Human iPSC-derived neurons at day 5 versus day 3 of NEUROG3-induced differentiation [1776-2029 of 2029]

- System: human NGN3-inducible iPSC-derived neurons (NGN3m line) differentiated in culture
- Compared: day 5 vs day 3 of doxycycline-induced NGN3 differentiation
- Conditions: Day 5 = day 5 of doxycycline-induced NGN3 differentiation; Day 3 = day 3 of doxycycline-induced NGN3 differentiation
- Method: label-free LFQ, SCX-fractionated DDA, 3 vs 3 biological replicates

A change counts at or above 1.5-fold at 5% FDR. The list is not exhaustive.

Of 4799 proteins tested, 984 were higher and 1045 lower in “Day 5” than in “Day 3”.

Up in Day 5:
gene,protein_id,protein,fold_change,replicates_agreeing
OPA1,O60313,"Dynamin-like GTPase OPA1, mitochondrial",1.6x,3/3
MT-ATP8,P03928,ATP synthase F(0) complex subunit 8,1.6x,3/3
GFM1,Q96RP9,"Elongation factor G, mitochondrial",1.6x,3/3
TADA1,Q96BN2,Transcriptional adapter 1,1.6x,3/3
HSD17B11,Q8NBQ5,Estradiol 17-beta-dehydrogenase 11,1.6x,3/3
HADHA,P40939,"Trifunctional enzyme subunit alpha, mitochondrial",1.6x,3/3
SLC25A11,Q02978,Mitochondrial 2-oxoglutarate/malate carrier protein,1.6x,3/3
CSNK1D,P48730,Casein kinase I isoform delta,1.6x,3/3
UQCRB,P14927,Cytochrome b-c1 complex subunit 7,1.6x,3/3
DPYSL3,Q14195,Dihydropyrimidinase-related protein 3,1.6x,3/3
PRKCE,Q02156,Protein kinase C epsilon type,1.6x,3/3
KAT2A,Q92830,Histone acetyltransferase KAT2A,1.6x,3/3
APOO,Q9BUR5,MICOS complex subunit MIC26,1.6x,3/3
IGF2R,P11717,Cation-independent mannose-6-phosphate receptor,1.6x,3/3
LIMA1,Q9UHB6,LIM domain and actin-binding protein 1,1.6x,3/3
GCDH,Q92947,"Glutaryl-CoA dehydrogenase, mitochondrial",1.6x,3/3
PPP1CA,P62136,Serine/threonine-protein phosphatase PP1-alpha catalytic subunit,1.6x,3/3
NUP85,Q9BW27,Nuclear pore complex protein Nup85,1.6x,3/3
MRPL19,P49406,Large ribosomal subunit protein bL19m,1.6x,3/3
SEC61A1,P61619,Protein transport protein Sec61 subunit alpha isoform 1,1.6x,3/3
HADHB,P55084,"Trifunctional enzyme subunit beta, mitochondrial",1.6x,3/3
ATP6V0D1,P61421,V-type proton ATPase subunit d 1,1.6x,3/3
ALDH3A2,P51648,Aldehyde dehydrogenase family 3 member A2,1.6x,3/3
MYO18A,Q92614,Unconventional myosin-XVIIIa,1.6x,3/3
AGAP3,Q96P47,"Arf-GAP with GTPase, ANK repeat and PH domain-containing protein 3",1.6x,3/3
DDX54,Q8TDD1,ATP-dependent RNA helicase DDX54,1.6x,3/3
LIN28B,Q6ZN17,Protein lin-28 homolog B,1.6x,3/3
AUH,Q13825,"Methylglutaconyl-CoA hydratase, mitochondrial",1.6x,3/3
SH3GLB2,Q9NR46,Endophilin-B2,1.6x,3/3
MRPS10,P82664,Small ribosomal subunit protein uS10m,1.6x,3/3
ARF6,P62330,ADP-ribosylation factor 6,1.6x,3/3
EMC3,Q9P0I2,ER membrane protein complex subunit 3,1.6x,3/3
ZNF638,Q14966,Zinc finger protein 638,1.6x,3/3
CAMSAP3,Q9P1Y5,Calmodulin-regulated spectrin-associated protein 3,1.6x,2/2
PHB2,Q99623,Prohibitin-2,1.6x,3/3
EPB41L5,Q9HCM4,Band 4.1-like protein 5,1.6x,3/3
HNRNPA1/HNRNPA1L2/HNRNPA1L3,P09651,Heterogeneous nuclear ribonucleoprotein A1,1.6x,3/3
TTC19,Q6DKK2,"Tetratricopeptide repeat protein 19, mitochondrial",1.6x,3/3
SNX4,O95219,Sorting nexin-4,1.6x,3/3
ETFB,P38117,Electron transfer flavoprotein subunit beta,1.6x,3/3
UQCRC1,P31930,"Cytochrome b-c1 complex subunit 1, mitochondrial",1.6x,3/3
MARCKSL1,P49006,MARCKS-related protein,1.6x,3/3
SHC1,P29353,SHC-transforming protein 1,1.6x,3/3
TUBA1A/TUBA3D/TUBA3C,Q71U36,Tubulin alpha-1A chain,1.6x,3/3
WDR74,Q6RFH5,WD repeat-containing protein 74,1.6x,3/3
CDC5L,Q99459,Cell division cycle 5-like protein,1.6x,3/3
SCRIB,Q14160,Protein scribble homolog,1.6x,3/3
TMEM209,Q96SK2,Transmembrane protein 209,1.6x,3/3
MACF1,H3BQK9,Microtubule actin crosslinking factor 1,1.5x,3/3
OGDH,Q02218,2-oxoglutarate dehydrogenase complex component E1,1.5x,3/3
MAD1L1,Q9Y6D9,Mitotic spindle assembly checkpoint protein MAD1,1.5x,3/3
PLXNA1,Q9UIW2,Plexin-A1,1.5x,3/3
PSEN1,P49768,Presenilin-1,1.5x,3/3
LYRM7,Q5U5X0,Complex III assembly factor LYRM7,1.5x,3/3
MYO1B,O43795,Unconventional myosin-Ib,1.5x,3/3
ACAA2,P42765,"3-ketoacyl-CoA thiolase, mitochondrial",1.5x,3/3
DNAJC11,Q9NVH1,DnaJ homolog subfamily C member 11,1.5x,3/3
NDUFB9,Q9Y6M9,NADH dehydrogenase [ubiquinone] 1 beta subcomplex subunit 9,1.5x,3/3
MRPL10,Q7Z7H8,Large ribosomal subunit protein uL10m,1.5x,3/3
POGZ,Q7Z3K3,Pogo transposable element with ZNF domain,1.5x,3/3
TDRKH,Q9Y2W6,Tudor and KH domain-containing protein,1.5x,3/3
TACO1,Q9BSH4,Translational activator of cytochrome c oxidase 1,1.5x,3/3
H1-10,Q92522,Histone H1.10,1.5x,3/3
LARS2,Q15031,"Leucine--tRNA ligase, mitochondrial",1.5x,3/3
HADH,Q16836,"Hydroxyacyl-coenzyme A dehydrogenase, mitochondrial",1.5x,3/3
POLDIP2,Q9Y2S7,Polymerase delta-interacting protein 2,1.5x,3/3
SQLE,Q14534,Squalene monooxygenase,1.5x,3/3
SLC25A6,P12236,ADP/ATP translocase 3,1.5x,3/3
TIMM13,Q9Y5L4,Mitochondrial import inner membrane translocase subunit Tim13,1.5x,3/3
PCGF2,P35227,Polycomb group RING finger protein 2,1.5x,3/3
ZMYND8,A0A087WVZ6,Zinc finger MYND-type containing 8,1.5x,3/3
ANKFY1,Q9P2R3,Rabankyrin-5,1.5x,3/3
NDUFS8,O00217,"NADH dehydrogenase [ubiquinone] iron-sulfur protein 8, mitochondrial",1.5x,3/3
GRSF1,Q12849,G-rich sequence factor 1,1.5x,3/3
ZNF280C,Q8ND82,Zinc finger protein 280C,1.5x,3/3
PPP1R17,O96001,Protein phosphatase 1 regulatory subunit 17,1.5x,3/3
SNRPD1,P62314,Small nuclear ribonucleoprotein Sm D1,1.5x,3/3
MRPS21,P82921,Small ribosomal subunit protein bS21m,1.5x,3/3
ATP1B3,P54709,Sodium/potassium-transporting ATPase subunit beta-3,1.5x,3/3
CENPV,Q7Z7K6,Centromere protein V,1.5x,3/3
DPF2,Q92785,Zinc finger protein ubi-d4,1.5x,3/3
HNRNPL,P14866,Heterogeneous nuclear ribonucleoprotein L,1.5x,3/3
HNRNPH1,P31943,Heterogeneous nuclear ribonucleoprotein H,1.5x,3/3
FDFT1,P37268,Squalene synthase,1.5x,3/3
DYNLT1,P63172,Dynein light chain Tctex-type 1,1.5x,3/3
RMDN3,Q96TC7,Regulator of microtubule dynamics protein 3,1.5x,3/3
APMAP,Q9HDC9,Adipocyte plasma membrane-associated protein,1.5x,3/3
DBT,P11182,"Lipoamide acyltransferase component of branched-chain alpha-keto acid dehydrogenase complex, mitochondrial",1.5x,3/3
CRMP1,Q14194,Dihydropyrimidinase-related protein 1,1.5x,3/3
SEL1L,Q9UBV2,Protein sel-1 homolog 1,1.5x,3/3
SUCLG2,Q96I99,"Succinate--CoA ligase [GDP-forming] subunit beta, mitochondrial",1.5x,3/3
GLUD1/GLUD2,P00367,"Glutamate dehydrogenase 1, mitochondrial",1.5x,3/3
ACAD8,Q9UKU7,"Isobutyryl-CoA dehydrogenase, mitochondrial",1.5x,3/3
NSDHL,Q15738,"Sterol-4-alpha-carboxylate 3-dehydrogenase, decarboxylating",1.5x,3/3
APOOL,Q6UXV4,MICOS complex subunit MIC27,1.5x,3/3
RBFOX2/RBFOX1,O43251,RNA binding protein fox-1 homolog 2,1.5x,3/3
MSI2,Q96DH6,RNA-binding protein Musashi homolog 2,1.5x,3/3
CLASP1,Q7Z460,CLIP-associating protein 1,1.5x,3/3
FAM162A,Q96A26,Protein FAM162A,1.5x,3/3
ANXA2/ANXA2P2,P07355,Annexin A2,1.5x,3/3
CDK17,Q00537,Cyclin-dependent kinase 17,1.5x,3/3
RAI14,Q9P0K7,Ankycorbin,1.5x,3/3
ATP5PB,P24539,"ATP synthase peripheral stalk subunit b, mitochondrial",1.5x,3/3
PTK7,Q13308,Inactive tyrosine-protein kinase 7,1.5x,3/3
HERC2,O95714,E3 ubiquitin-protein ligase HERC2,1.5x,3/3
NIPBL,Q6KC79,Nipped-B-like protein,1.5x,3/3
DIABLO,Q9NR28,Diablo IAP-binding mitochondrial protein,1.5x,3/3
ATAD3A,Q9NVI7,ATPase family AAA domain-containing protein 3A,1.5x,3/3
MRPL38,Q96DV4,Large ribosomal subunit protein mL38,1.5x,3/3
PRDX3,P30048,"Thioredoxin-dependent peroxide reductase, mitochondrial",1.5x,3/3
NT5C2,P49902,Cytosolic purine 5'-nucleotidase,1.5x,3/3
PGRMC2,O15173,Membrane-associated progesterone receptor component 2,1.5x,3/3
ALDH18A1,P54886,Delta-1-pyrroline-5-carboxylate synthase,1.5x,3/3
STRBP,Q96SI9,Spermatid perinuclear RNA-binding protein,1.5x,3/3
PDHX,O00330,"Pyruvate dehydrogenase protein X component, mitochondrial",1.5x,3/3
SDF2,Q99470,Stromal cell-derived factor 2,1.5x,3/3
DNAJB9,Q9UBS3,DnaJ homolog subfamily B member 9,1.5x,3/3
ENO3,P13929,Beta-enolase,1.5x,3/3
HSDL2,Q6YN16,Hydroxysteroid dehydrogenase-like protein 2,1.5x,3/3

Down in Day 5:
gene,accession,protein_name,fold_change,replicates_agreeing
C2orf49,Q9BVC5,Ashwin,1.6x,2/2
VSNL1,P62760,Visinin-like protein 1,1.6x,3/3
DCAF8,Q5TAQ9,DDB1- and CUL4-associated factor 8,1.6x,3/3
PAIP1,Q9H074,Polyadenylate-binding protein-interacting protein 1,1.6x,3/3
RPS20,P60866,Small ribosomal subunit protein uS10,1.6x,3/3
OSBPL3,Q9H4L5,Oxysterol-binding protein-related protein 3,1.6x,3/3
TRIM26,Q12899,Tripartite motif-containing protein 26,1.6x,3/3
TFIP11,Q9UBB9,Tuftelin-interacting protein 11,1.6x,3/3
EIF2AK2,P19525,"Interferon-induced, double-stranded RNA-activated protein kinase",1.6x,3/3
LMOD1,P29536,Leiomodin-1,1.6x,3/3
LRRC41,Q15345,Leucine-rich repeat-containing protein 41,1.6x,2/2
ZNF423,Q2M1K9,Zinc finger protein 423,1.6x,3/3
PFN1,P07737,Profilin-1,1.6x,3/3
WRAP53,Q9BUR4,Telomerase Cajal body protein 1,1.6x,3/3
ATXN2,Q99700,Ataxin-2,1.6x,2/2
ENOPH1,Q9UHY7,Enolase-phosphatase E1,1.6x,3/3
NUDT5,Q9UKK9,ADP-sugar pyrophosphatase,1.6x,3/3
RTF2,Q9BY42,Replication termination factor 2,1.6x,3/3
PRMT5,O14744,Protein arginine N-methyltransferase 5,1.6x,3/3
SHTN1,A0MZ66,Shootin-1,1.6x,3/3
DIAPH1,O60610,Protein diaphanous homolog 1,1.6x,3/3
ITPA,Q9BY32,Inosine triphosphate pyrophosphatase,1.6x,3/3
LSM6,P62312,U6 snRNA-associated Sm-like protein LSm6,1.6x,3/3
ALKBH5,Q6P6C2,RNA demethylase ALKBH5,1.6x,3/3
GALK1,P51570,Galactokinase,1.6x,3/3
POLR3A,O14802,DNA-directed RNA polymerase III subunit RPC1,1.6x,3/3
XRCC5,P13010,X-ray repair cross-complementing protein 5,1.6x,3/3
UROD,P06132,Uroporphyrinogen decarboxylase,1.6x,3/3
WASL,O00401,Actin nucleation-promoting factor WASL,1.6x,3/3
RPS3A,P61247,Small ribosomal subunit protein eS1,1.6x,3/3
APRT,P07741,Adenine phosphoribosyltransferase,1.6x,3/3
RPS11,P62280,Small ribosomal subunit protein uS17,1.6x,3/3
SRP68,Q9UHB9,Signal recognition particle subunit SRP68,1.6x,3/3
SEPTIN10,Q9P0V9,Septin-10,1.6x,3/3
RPL28,P46779,Large ribosomal subunit protein eL28,1.6x,3/3
GAPDH,P04406,Glyceraldehyde-3-phosphate dehydrogenase,1.6x,3/3
METTL3,Q86U44,N(6)-adenosine-methyltransferase catalytic subunit METTL3,1.6x,3/3
HCFC1,A6NEM2,Host cell factor 1,1.6x,3/3
EIF5,P55010,Eukaryotic translation initiation factor 5,1.6x,3/3
VPS25,Q9BRG1,Vacuolar protein-sorting-associated protein 25,1.6x,3/3
CENPH,Q9H3R5,Centromere protein H,1.6x,2/2
MSH3,P20585,DNA mismatch repair protein Msh3,1.6x,3/3
ELP2,Q6IA86,Elongator complex protein 2,1.6x,2/2
PSMG3,Q9BT73,Proteasome assembly chaperone 3,1.6x,2/2
XPO7,Q9UIA9,Exportin-7,1.6x,3/3
ORC3,Q9UBD5,Origin recognition complex subunit 3,1.6x,3/3
RWDD1,Q9H446,RWD domain-containing protein 1,1.6x,3/3
ATM,Q13315,Serine-protein kinase ATM,1.6x,3/3
PPP6C,O00743,Serine/threonine-protein phosphatase 6 catalytic subunit,1.5x,3/3
RPS2,P15880,Small ribosomal subunit protein uS5,1.5x,3/3
CDH1,P12830,Cadherin-1,1.5x,2/2
PTPN2,P17706,Tyrosine-protein phosphatase non-receptor type 2,1.5x,3/3
RPL34,P49207,Large ribosomal subunit protein eL34,1.5x,3/3
ARFIP1,P53367,Arfaptin-1,1.5x,3/3
PELO,Q9BRX2,Protein pelota homolog,1.5x,3/3
MIF,P14174,Macrophage migration inhibitory factor,1.5x,3/3
WDR26,Q9H7D7,WD repeat-containing protein 26,1.5x,3/3
ZNF195,O14628,Zinc finger protein 195,1.5x,3/3
RPL22,P35268,Large ribosomal subunit protein eL22,1.5x,3/3
MTHFD1,P11586,"C-1-tetrahydrofolate synthase, cytoplasmic",1.5x,3/3
ZNG1A/ZNG1E/ZNG1C/…,Q9BRT8,Zinc-regulated GTPase metalloprotein activator 1A,1.5x,3/3
NSMCE2,Q96MF7,E3 SUMO-protein ligase NSE2,1.5x,2/2
RPS6,P62753,Small ribosomal subunit protein eS6,1.5x,3/3
DRG1,Q9Y295,Developmentally-regulated GTP-binding protein 1,1.5x,3/3
FARSA,Q9Y285,Phenylalanine--tRNA ligase alpha subunit,1.5x,3/3
ECHDC1,Q9NTX5,Ethylmalonyl-CoA decarboxylase,1.5x,3/3
ZNF618,Q5T7W0,Zinc finger protein 618,1.5x,3/3
CARHSP1,Q9Y2V2,Calcium-regulated heat-stable protein 1,1.5x,3/3
PRPSAP2,O60256,Phosphoribosyl pyrophosphate synthase-associated protein 2,1.5x,3/3
BAIAP2,Q9UQB8,BAR/IMD domain-containing adapter protein 2,1.5x,3/3
P4HA1,P13674,Prolyl 4-hydroxylase subunit alpha-1,1.5x,3/3
TXNL1,O43396,Thioredoxin-like protein 1,1.5x,3/3
UPF3B,Q9BZI7,Regulator of nonsense transcripts 3B,1.5x,3/3
PSMD9,O00233,26S proteasome non-ATPase regulatory subunit 9,1.5x,3/3
RPS7,P62081,Small ribosomal subunit protein eS7,1.5x,3/3
CNDP2,Q96KP4,Cytosolic non-specific dipeptidase,1.5x,3/3
EIF2S1,P05198,Eukaryotic translation initiation factor 2 subunit 1,1.5x,3/3
HDLBP,Q00341,Vigilin,1.5x,3/3
TFAP2C,Q92754,Transcription factor AP-2 gamma,1.5x,3/3
PDS5A,Q29RF7,Sister chromatid cohesion protein PDS5 homolog A,1.5x,3/3
TUBA1C,Q9BQE3,Tubulin alpha-1C chain,1.5x,3/3
PRKAB1,Q9Y478,5'-AMP-activated protein kinase subunit beta-1,1.5x,3/3
ARIH1,Q9Y4X5,E3 ubiquitin-protein ligase ARIH1,1.5x,3/3
SBDS,Q9Y3A5,Ribosome maturation protein SBDS,1.5x,3/3
AHSA1,O95433,Activator of 90 kDa heat shock protein ATPase homolog 1,1.5x,3/3
DBR1,Q9UK59,Lariat debranching enzyme,1.5x,3/3
RIOK1,Q9BRS2,Serine/threonine-protein kinase RIO1,1.5x,2/2
ORC5,O43913,Origin recognition complex subunit 5,1.5x,3/3
TKFC,Q3LXA3,Triokinase/FMN cyclase,1.5x,3/3
PARD3,Q8TEW0,Partitioning defective 3 homolog,1.5x,3/3
UBR1,Q8IWV7,E3 ubiquitin-protein ligase UBR1,1.5x,2/2
RPS17,P08708,Small ribosomal subunit protein eS17,1.5x,3/3
SPAG9,O60271,C-Jun-amino-terminal kinase-interacting protein 4,1.5x,3/3
RPS5,P46782,Small ribosomal subunit protein uS7,1.5x,3/3
TJP2,Q9UDY2,Tight junction protein 2,1.5x,3/3
UBFD1,O14562,Ubiquitin domain-containing protein UBFD1,1.5x,3/3
RPLP1,P05386,Large ribosomal subunit protein P1,1.5x,3/3
BLVRB,P30043,Flavin reductase (NADPH),1.5x,3/3
OLA1,Q9NTK5,Obg-like ATPase 1,1.5x,3/3
GPALPP1,Q8IXQ4,GPALPP motifs-containing protein 1,1.5x,2/2
ATIC,P31939,Bifunctional purine biosynthesis protein ATIC,1.5x,3/3
RPS15A,P62244,Small ribosomal subunit protein uS8,1.5x,3/3
NELFA,Q9H3P2,Negative elongation factor A,1.5x,3/3
DNAAF2,Q9NVR5,Protein kintoun,1.5x,3/3
UFC1,Q9Y3C8,Ubiquitin-fold modifier-conjugating enzyme 1,1.5x,3/3
TPM2,P07951,Tropomyosin beta chain,1.5x,3/3
SRM,P19623,Spermidine synthase,1.5x,3/3
CCT8,P50990,T-complex protein 1 subunit theta,1.5x,3/3
BUB3,O43684,Mitotic checkpoint protein BUB3,1.5x,3/3
LSM14B,Q9BX40,Protein LSM14 homolog B,1.5x,3/3
LRP1,Q07954,Prolow-density lipoprotein receptor-related protein 1,1.5x,3/3
ATAD2,Q6PL18,ATPase family AAA domain-containing protein 2,1.5x,3/3
POLR3B,Q9NW08,DNA-directed RNA polymerase III subunit RPC2,1.5x,3/3
TIPRL,O75663,TIP41-like protein,1.5x,3/3
PSMD2,Q13200,26S proteasome non-ATPase regulatory subunit 2,1.5x,3/3
PSME3,P61289,Proteasome activator complex subunit 3,1.5x,3/3
QTRT1,Q9BXR0,Queuine tRNA-ribosyltransferase catalytic subunit 1,1.5x,3/3
PPP2R1B,P30154,Serine/threonine-protein phosphatase 2A 65 kDa regulatory subunit A beta isoform,1.5x,3/3
TRIM28,Q13263,Transcription intermediary factor 1-beta,1.5x,3/3
GOPC,Q9HD26,Golgi-associated PDZ and coiled-coil motif-containing protein,1.5x,3/3
EIF4G1,Q04637,Eukaryotic translation initiation factor 4 gamma 1,1.5x,3/3
PPP1R7,Q15435,Protein phosphatase 1 regulatory subunit 7,1.5x,3/3
PABPC4,Q13310,Polyadenylate-binding protein 4,1.5x,3/3
USP10,Q14694,Ubiquitin carboxyl-terminal hydrolase 10,1.5x,3/3
COBLL1,Q53SF7,Cordon-bleu protein-like 1,1.5x,3/3
POLR3D,P05423,DNA-directed RNA polymerase III subunit RPC4,1.5x,3/3
RPRD1A,Q96P16,Regulation of nuclear pre-mRNA domain-containing protein 1A,1.5x,3/3
RPL37A,P61513,Large ribosomal subunit protein eL43,1.5x,3/3
EIF2A,Q9BY44,Eukaryotic translation initiation factor 2A,1.5x,3/3
PPIL3,Q9H2H8,Peptidyl-prolyl cis-trans isomerase-like 3,1.5x,3/3
LIN28A,Q9H9Z2,Protein lin-28 homolog A,1.5x,3/3
GEMIN2,A0A3B3IU42,Gem-associated protein 2,1.5x,3/3
NAP1L1,P55209,Nucleosome assembly protein 1-like 1,1.5x,3/3
BLTP2,Q14667,Bridge-like lipid transfer protein family member 2,1.5x,2/2
SPARC,P09486,SPARC,1.5x,3/3